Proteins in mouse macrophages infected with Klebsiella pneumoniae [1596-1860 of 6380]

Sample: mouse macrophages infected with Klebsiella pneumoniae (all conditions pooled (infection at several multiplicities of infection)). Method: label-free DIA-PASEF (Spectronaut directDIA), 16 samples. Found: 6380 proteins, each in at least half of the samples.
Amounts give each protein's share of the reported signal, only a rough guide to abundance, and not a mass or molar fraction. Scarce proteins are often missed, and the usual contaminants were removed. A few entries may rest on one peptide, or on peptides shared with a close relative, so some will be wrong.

Wdr74 (WD repeat-containing protein 74): 71 ppm; Mix23 (Protein MIX23): 71 ppm; Macf1 (Actin cross-linking family 7): 71 ppm; Coasy (Bifunctional coenzyme A synthase): 71 ppm; Commd5 (COMM domain-containing protein 5): 71 ppm; Twf1 (Twinfilin-1): 71 ppm; Cebpz (CCAAT/enhancer-binding protein zeta): 71 ppm; Usp19 (Ubiquitin carboxyl-terminal hydrolase 19): 71 ppm; Psmd8 (26S proteasome non-ATPase regulatory subunit 8): 71 ppm; Lzic (Protein LZIC): 71 ppm; Mrpl53 (Large ribosomal subunit protein mL53): 71 ppm; Ech1 (Delta(3,5)-Delta(2,4)-dienoyl-CoA isomerase, mitochondrial): 71 ppm; Nup37 (Nucleoporin Nup37): 71 ppm; Ubap2 (Ubiquitin-associated protein 2): 71 ppm; Nxf1 (Nuclear RNA export factor 1): 71 ppm; Pdhx (Pyruvate dehydrogenase protein X component, mitochondrial): 71 ppm; Gclm (Glutamate--cysteine ligase regulatory subunit): 71 ppm; Cox6a1 (Cytochrome c oxidase subunit 6A1, mitochondrial): 71 ppm; Mrps9 (Small ribosomal subunit protein uS9m): 71 ppm; Noc4l (Nucleolar complex protein 4 homolog): 71 ppm; Ltv1 (Protein LTV1 homolog): 71 ppm; Rtf1 (RNA polymerase-associated protein RTF1 homolog): 70 ppm; Syngr1 (Synaptogyrin-1): 70 ppm; Actn1 (Alpha-actinin-1): 70 ppm; Lbr (Delta(14)-sterol reductase LBR): 70 ppm; Mrpl41 (Large ribosomal subunit protein mL41): 70 ppm; Usp39 (Ubiquitin carboxyl-terminal hydrolase 39): 70 ppm.
Zpr1 (Zinc finger protein ZPR1): 70 ppm; Chmp3 (Charged multivesicular body protein 3): 70 ppm; Zbtb8os (Protein archease): 70 ppm; Gpx4 (Phospholipid hydroperoxide glutathione peroxidase GPX4): 70 ppm; Son (Protein SON): 70 ppm; Ybx3 (Y-box-binding protein 3): 70 ppm; Clint1 (Clathrin interactor 1): 70 ppm; Raf1 (RAF proto-oncogene serine/threonine-protein kinase): 70 ppm; Arpp19 (cAMP-regulated phosphoprotein 19): 70 ppm; Pno1 (RNA-binding protein PNO1): 70 ppm; Igf2bp3 (Insulin-like growth factor 2 mRNA-binding protein 3): 70 ppm; Unc119b (Protein unc-119 homolog B): 70 ppm; Efl1 (Elongation factor-like GTPase 1): 70 ppm; Aarsd1 (Alanyl-tRNA editing protein Aarsd1): 70 ppm; Dynll1/Dynll2 (Dynein light chain 1, cytoplasmic): 70 ppm; Scarb1 (Scavenger receptor class B member 1): 70 ppm; Ppp3ca (Protein phosphatase 3 catalytic subunit alpha): 70 ppm; Rb1cc1 (RB1-inducible coiled-coil protein 1): 69 ppm; Nt5c2 (Cytosolic purine 5'-nucleotidase): 69 ppm; Slc25a24 (Mitochondrial adenyl nucleotide antiporter SLC25A24): 69 ppm; Nbn (Nibrin): 69 ppm; Txlna (Alpha-taxilin): 69 ppm; Ppig (Peptidyl-prolyl cis-trans isomerase G): 69 ppm; Dhrs1 (Dehydrogenase/reductase SDR family member 1): 69 ppm; Ncapd2 (Condensin complex subunit 1): 69 ppm; Epb41l2 (Band 4.1-like protein 2): 69 ppm; Acad8 (Isobutyryl-CoA dehydrogenase, mitochondrial): 69 ppm.
Mdn1 (Midasin): 69 ppm; Gmppb (Mannose-1-phosphate guanylyltransferase catalytic subunit beta): 69 ppm; Dpp3 (Dipeptidyl peptidase 3): 69 ppm; Rbm28 (RNA-binding protein 28): 69 ppm; Ap3m1 (AP-3 complex subunit mu-1): 69 ppm; Nop9 (Nucleolar protein 9): 68 ppm; Ppp4r1 (Serine/threonine-protein phosphatase 4 regulatory subunit 1): 68 ppm; Tm9sf2 (Transmembrane 9 superfamily member 2): 68 ppm; Endog (Endonuclease G, mitochondrial): 68 ppm; Zcchc8 (Zinc finger CCHC domain-containing protein 8): 68 ppm; Srsf5 (Serine/arginine-rich splicing factor 5): 68 ppm; Map7d1 (MAP7 domain-containing protein 1): 68 ppm; Mrpl14 (Large ribosomal subunit protein uL14m): 68 ppm; Comtd1 (Catechol O-methyltransferase domain-containing protein 1): 68 ppm; Dus3l (tRNA-dihydrouridine(47) synthase [NAD(P)(+)]): 68 ppm; Wdr3 (WD repeat-containing protein 3): 68 ppm; Drap1 (Dr1-associated corepressor): 68 ppm; Exosc8 (Exosome complex component RRP43): 68 ppm; Vwa8 (von Willebrand factor A domain-containing protein 8): 68 ppm; Rab8b (Ras-related protein Rab-8B): 68 ppm; Ddx20 (Probable ATP-dependent RNA helicase DDX20): 68 ppm; Plod1 (Procollagen-lysine,2-oxoglutarate 5-dioxygenase 1): 68 ppm; Rnf213 (E3 ubiquitin-protein ligase RNF213): 68 ppm; Cybb (NADPH oxidase 2): 67 ppm; Elac2 (Zinc phosphodiesterase ELAC protein 2): 67 ppm; Aqr (RNA helicase aquarius): 67 ppm; Clpx (ATP-dependent clpX-like chaperone, mitochondrial): 67 ppm.
Pola1 (DNA polymerase alpha catalytic subunit): 67 ppm; Rdh11 (Retinol dehydrogenase 11): 67 ppm; Larp7 (La-related protein 7): 67 ppm; Uqcrh (Cytochrome b-c1 complex subunit 6, mitochondrial): 67 ppm; Jpt2 (Jupiter microtubule associated homolog 2): 67 ppm; Gatad2b (Transcriptional repressor p66-beta): 67 ppm; Cenpv (Centromere protein V): 67 ppm; Timm44 (Mitochondrial import inner membrane translocase subunit TIM44): 67 ppm; Copz1 (Coatomer subunit zeta-1): 67 ppm; Cc2d1b (Coiled-coil and C2 domain-containing protein 1B): 67 ppm; Cops5 (COP9 signalosome complex subunit 5): 67 ppm; Lmnb2 (Lamin-B2): 67 ppm; Ptpra (Receptor-type tyrosine-protein phosphatase alpha): 67 ppm; Abi1 (Abl interactor 1): 67 ppm; Rhog (Rho-related GTP-binding protein RhoG): 67 ppm; Pex14 (Peroxisomal membrane protein PEX14): 67 ppm; Nagk (N-acetyl-D-glucosamine kinase): 67 ppm; Cpsf2 (Cleavage and polyadenylation specificity factor subunit 2): 67 ppm; Dlst (Dihydrolipoyllysine-residue succinyltransferase component of 2-oxoglutarate dehydrogenase complex, mitochondrial): 67 ppm; Hyi (Putative hydroxypyruvate isomerase): 67 ppm; Rufy1 (RUN and FYVE domain-containing protein 1): 67 ppm; Snrpd1 (Small nuclear ribonucleoprotein Sm D1): 66 ppm; Stoml2 (Stomatin-like protein 2, mitochondrial): 66 ppm; Alyref (THO complex subunit 4): 66 ppm; Pik3ap1 (Phosphoinositide 3-kinase adapter protein 1): 66 ppm; Ehd1 (EH domain-containing protein 1): 66 ppm; Atp5pf (ATP synthase peripheral stalk subunit F6, mitochondrial): 66 ppm.
Stk4 (Serine/threonine-protein kinase 4): 66 ppm; Grcc10 (Protein C10): 66 ppm; Prpf38a (Pre-mRNA-splicing factor 38A): 66 ppm; Cpsf1 (Cleavage and polyadenylation specificity factor subunit 1): 66 ppm; Clip1 (CAP-Gly domain-containing linker protein 1): 66 ppm; Mrps27 (Small ribosomal subunit protein mS27): 66 ppm; Wiz (Widely-interspaced zinc finger motifs): 66 ppm; Ciao1 (Probable cytosolic iron-sulfur protein assembly protein CIAO1): 66 ppm; Mccc1 (Methylcrotonoyl-CoA carboxylase subunit alpha, mitochondrial): 65 ppm; Abt1 (Activator of basal transcription 1): 65 ppm; Asl (Argininosuccinate lyase): 65 ppm; Nop14 (Nucleolar protein 14): 65 ppm; Pdcd6 (Programmed cell death protein 6): 65 ppm; Ncapg (Non-SMC condensin I complex, subunit G): 65 ppm; Oas1a (2'-5'-oligoadenylate synthase 1A): 65 ppm; Commd10 (COMM domain-containing protein 10): 65 ppm; Atp6v0c (V-type proton ATPase 16 kDa proteolipid subunit c): 65 ppm; Fip1l1 (Pre-mRNA 3'-end-processing factor FIP1): 65 ppm; Tax1bp3 (Tax1-binding protein 3): 65 ppm; Cab39 (Calcium-binding protein 39): 65 ppm; Polr2l (DNA-directed RNA polymerases I, II, and III subunit RPABC5): 65 ppm; Mrpl40 (Large ribosomal subunit protein mL40): 65 ppm; Ndufb5 (NADH dehydrogenase [ubiquinone] 1 beta subcomplex subunit 5, mitochondrial): 65 ppm; Btk (Tyrosine-protein kinase BTK): 65 ppm; Mettl13 (eEF1A lysine and N-terminal methyltransferase): 65 ppm; Rad21 (Double-strand-break repair protein rad21 homolog): 65 ppm; Cadm1 (Cell adhesion molecule 1): 65 ppm.
Elob (Elongin-B): 65 ppm; Cnpy3 (Protein canopy homolog 3): 64 ppm; Rhot1 (Mitochondrial Rho GTPase 1): 64 ppm; Cmas (N-acylneuraminate cytidylyltransferase): 64 ppm; Cers2 (Ceramide synthase 2): 64 ppm; Gigyf2 (GRB10-interacting GYF protein 2): 64 ppm; Celf1 (CUGBP Elav-like family member 1): 64 ppm; Ccar2 (Cell cycle and apoptosis regulator protein 2): 64 ppm; Znf593 (Zinc finger protein 593): 64 ppm; Nup210 (Nuclear pore membrane glycoprotein 210): 64 ppm; Cbx3 (Chromobox protein homolog 3): 64 ppm; Kgd4 (Alpha-ketoglutarate dehydrogenase component 4): 64 ppm; Elp1 (Elongator complex protein 1): 64 ppm; Iws1 (Protein IWS1 homolog): 64 ppm; Ptpn1 (Tyrosine-protein phosphatase non-receptor type 1): 64 ppm; Ifi35 (Interferon-induced 35 kDa protein homolog): 64 ppm; Imp4 (U3 small nucleolar ribonucleoprotein protein IMP4): 64 ppm; Uqcc1 (Ubiquinol-cytochrome c reductase complex assembly factor 1): 64 ppm; Eed (Polycomb protein EED): 64 ppm; Lpxn (Leupaxin): 64 ppm; Cops7a (COP9 signalosome complex subunit 7a): 64 ppm; Bccip (BRCA2 and CDKN1A-interacting protein): 64 ppm; Mrps28 (Small ribosomal subunit protein bS1m): 64 ppm; Htra2 (Serine protease HTRA2, mitochondrial): 64 ppm; Utp14a (U3 small nucleolar RNA-associated protein 14 homolog A): 64 ppm; Spcs3 (Signal peptidase complex subunit 3): 63 ppm; Gstm6 (Glutathione S-transferase, mu 6): 63 ppm.
Copg2 (Coatomer subunit gamma-2): 63 ppm; Mef2c (Myocyte-specific enhancer factor 2C): 63 ppm; Frg1 (Protein FRG1): 63 ppm; Kcnab2 (Voltage-gated potassium channel subunit beta-2): 63 ppm; Emc2 (ER membrane protein complex subunit 2): 63 ppm; Fto (Alpha-ketoglutarate-dependent dioxygenase FTO): 63 ppm; Plod3 (Multifunctional procollagen lysine hydroxylase and glycosyltransferase LH3): 63 ppm; Fkbp11 (Peptidyl-prolyl cis-trans isomerase FKBP11): 63 ppm; Pola2 (DNA polymerase alpha subunit B): 63 ppm; Uqcrq (Cytochrome b-c1 complex subunit 8): 63 ppm; Lyar (Cell growth-regulating nucleolar protein): 63 ppm; Galm (Galactose mutarotase): 63 ppm; Rftn1 (Raftlin): 63 ppm; Uba6 (Ubiquitin-like modifier-activating enzyme 6): 63 ppm; Vps18 (Vacuolar protein sorting-associated protein 18 homolog): 63 ppm; Gfm2 (Ribosome-releasing factor 2, mitochondrial): 63 ppm; Uba5 (Ubiquitin-like modifier-activating enzyme 5): 63 ppm; Mtco1 (Cytochrome c oxidase subunit 1): 63 ppm; Utp6 (U3 small nucleolar RNA-associated protein 6 homolog): 63 ppm; Hpf1 (Histone PARylation factor 1): 62 ppm; Tnpo3 (Transportin-3): 62 ppm; Sdad1 (Protein SDA1 homolog): 62 ppm; Dnajc9 (DnaJ homolog subfamily C member 9): 62 ppm; Ankrd24 (Ankyrin repeat domain-containing protein 24): 62 ppm; Tubgcp2 (Gamma-tubulin complex component 2): 62 ppm; Csnk2a2 (Casein kinase II subunit alpha'): 62 ppm; Nup62 (Nuclear pore glycoprotein p62): 62 ppm.
Osbp (Oxysterol-binding protein 1): 62 ppm; Chchd4 (Mitochondrial intermembrane space import and assembly protein 40): 62 ppm; Acad10 (Acyl-CoA dehydrogenase family member 10): 62 ppm; Ak6 (Adenylate kinase isoenzyme 6): 62 ppm; Sfxn3 (Sideroflexin-3): 62 ppm; Idh3b (Isocitrate dehydrogenase [NAD] subunit, mitochondrial): 62 ppm; Stam2 (Signal transducing adapter molecule 2): 62 ppm; Dnajc8 (DnaJ homolog subfamily C member 8): 62 ppm; Snap29 (Synaptosomal-associated protein 29): 62 ppm; Polr1g (DNA-directed RNA polymerase I subunit RPA34): 62 ppm; Ndc1 (Nucleoporin NDC1): 61 ppm; Rab10 (Ras-related protein Rab-10): 61 ppm; Slx9 (Ribosome biogenesis protein SLX9 homolog): 61 ppm; Eci1 (Enoyl-CoA delta isomerase 1, mitochondrial): 61 ppm; Mrpl44 (Large ribosomal subunit protein mL44): 61 ppm; Gemin5 (Gem-associated protein 5): 61 ppm; Ikzf1 (IKAROS family zinc finger 1): 61 ppm; Hnrnpul1 (Heterogeneous nuclear ribonucleoprotein U-like protein 1): 61 ppm; Pwp1 (Periodic tryptophan protein 1 homolog): 61 ppm; Calu (Calumenin): 61 ppm; Ttc1 (Tetratricopeptide repeat protein 1): 61 ppm; Cope (Coatomer subunit epsilon): 61 ppm; Shtn1 (Shootin-1): 61 ppm; Bsg (Basigin): 61 ppm; Ppp6c (Serine/threonine-protein phosphatase 6 catalytic subunit): 61 ppm; Was (Actin nucleation-promoting factor WAS): 61 ppm; Spns1 (Protein spinster homolog 1): 60 ppm.
Ube2g2 (Ubiquitin-conjugating enzyme E2 G2): 60 ppm; Ckap5 (Cytoskeleton-associated protein 5): 60 ppm; Ddx31 (ATP-dependent DNA helicase DDX31): 60 ppm; Rbx1 (E3 ubiquitin-protein ligase RBX1): 60 ppm; Acadvl (Very long-chain specific acyl-CoA dehydrogenase, mitochondrial): 60 ppm; Mpdu1 (Mannose-P-dolichol utilization defect 1 protein): 60 ppm; Creld1 (Protein disulfide isomerase Creld1): 60 ppm; Ctnnbl1 (Beta-catenin-like protein 1): 60 ppm; Carm1 (Histone-arginine methyltransferase CARM1): 60 ppm; Timm23 (Translocase of inner mitochondrial membrane 23): 60 ppm; Mob1b/Mob1a (MOB kinase activator 1B): 60 ppm; Tmem43 (Transmembrane protein 43): 60 ppm; Sh3gl1 (Endophilin-A2): 60 ppm; Ppih (Peptidyl-prolyl cis-trans isomerase H): 60 ppm; Ripk1 (Receptor-interacting serine/threonine-protein kinase 1): 60 ppm; Ndufs2 (NADH dehydrogenase [ubiquinone] iron-sulfur protein 2, mitochondrial): 60 ppm; Dcaf13 (DDB1- and CUL4-associated factor 13): 60 ppm; Afg3l1 (Mitochondrial inner membrane m-AAA protease component AFG3L1): 60 ppm; Eif3k (Eukaryotic translation initiation factor 3 subunit K): 60 ppm; Ptcd3 (Small ribosomal subunit protein mS39): 60 ppm; Coa3 (Cytochrome c oxidase assembly factor 3 homolog, mitochondrial): 59 ppm; Ube2v2 (Ubiquitin-conjugating enzyme E2 variant 2): 59 ppm; Kif2a (Kinesin-like protein KIF2A): 59 ppm; Hgs (Hepatocyte growth factor-regulated tyrosine kinase substrate): 59 ppm; Tns3 (Tensin-3): 59 ppm; Septin7 (Septin-7): 59 ppm; Alcam (CD166 antigen): 59 ppm.
Mta3 (Metastasis-associated protein MTA3): 59 ppm; Praf2 (PRA1 family protein 2): 59 ppm; Ppp5c (Serine/threonine-protein phosphatase 5): 59 ppm; Nabp1/Nabp2 (SOSS complex subunit B2): 59 ppm; Gak (Cyclin-G-associated kinase): 59 ppm; Pgap1 (GPI inositol-deacylase): 59 ppm; Smarcc1 (SWI/SNF complex subunit SMARCC1): 59 ppm; Mrpl4 (Large ribosomal subunit protein uL4m): 59 ppm; Slc25a11 (Mitochondrial 2-oxoglutarate/malate carrier protein): 59 ppm; Rrp9 (U3 small nucleolar RNA-interacting protein 2): 59 ppm; Mrpl19 (Large ribosomal subunit protein bL19m): 59 ppm; Fam98b (Protein FAM98B): 59 ppm; Gcat (2-amino-3-ketobutyrate coenzyme A ligase, mitochondrial): 59 ppm; Tubb2a (Tubulin beta-2A chain): 59 ppm; Rabl3 (Rab-like protein 3): 59 ppm; Vps51 (Vacuolar protein sorting-associated protein 51 homolog): 59 ppm; Degs1 (Sphingolipid delta(4)-desaturase DES1): 59 ppm; Ifrd2 (Interferon-related developmental regulator 2): 59 ppm; Tsn (Translin): 59 ppm; Surf6 (Surfeit locus protein 6): 59 ppm; Rfc1 (Replication factor C subunit 1): 58 ppm; Sec63 (Translocation protein SEC63 homolog): 58 ppm.